BT_3386, ABC transporter, ATP-binding protein in Bacteroides thetaiotaomicron [Q8A2B9]

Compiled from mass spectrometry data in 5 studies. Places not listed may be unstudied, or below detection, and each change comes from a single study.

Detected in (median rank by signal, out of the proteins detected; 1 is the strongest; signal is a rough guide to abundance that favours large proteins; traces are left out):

- cultured cells — no. 770 of 1900 (4 studies, 660 to 1100)
- cultured cells (Bacteroides thetaiotaomicron with Agathobacter rectalis) — no. 1200 of 2000 (1 study)

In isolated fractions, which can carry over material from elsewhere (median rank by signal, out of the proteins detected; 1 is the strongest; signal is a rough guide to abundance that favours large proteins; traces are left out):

- cultured cells, membranes — no. 100 of 3200 (1 study)